== BCAL1664 UPF0229 protein BCAL1664, Burkholderia cenocepacia [B4E8T7] ==

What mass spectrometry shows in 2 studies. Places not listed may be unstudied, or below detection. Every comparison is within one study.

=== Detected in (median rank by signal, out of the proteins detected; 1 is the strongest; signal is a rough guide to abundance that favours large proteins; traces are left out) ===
* cultured cells	#780 of 2200 (2 studies, 670 to 890)

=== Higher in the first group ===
* pglL complemented vs pglL deletion, in Burkholderia cenocepacia K56-2 whole cells grown in LB: 1.6-fold (n=5)

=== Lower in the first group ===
* pglL deletion vs wild type, in Burkholderia cenocepacia K56-2 whole cells grown in LB: 1.7-fold (n=5)
* OGC deletion vs wild type, in Burkholderia cenocepacia K56-2 whole cells grown in LB: 1.8-fold (n=5)